SAOUHSC_00723 – Chorismate_bind domain-containing protein in Staphylococcus aureus

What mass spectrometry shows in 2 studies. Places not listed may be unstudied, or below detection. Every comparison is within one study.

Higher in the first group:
- ciprofloxacin-sensitive Staphylococcus aureus (strain NCTC 8325 background) | A549 cell infection environment vs TSB medium | 1.7× (n=3)
- ciprofloxacin-resistant Staphylococcus aureus (strain NCTC 8325 background) vs ciprofloxacin-sensitive Staphylococcus aureus (strain NCTC 8325 background) | ciprofloxacin-resistant vs ciprofloxacin-sensitive strain, both in TSB medium | 1.5× (n=3)
- Staphylococcus aureus USA300 JE2 strains grown in Mueller-Hinton broth | monensin-resistant mutant 2 vs susceptible parent strain | 1.3× (n=2)
- Staphylococcus aureus USA300 JE2 strains grown in Mueller-Hinton broth | monensin-resistant mutant 3 vs susceptible parent strain | 1.3× (n=2)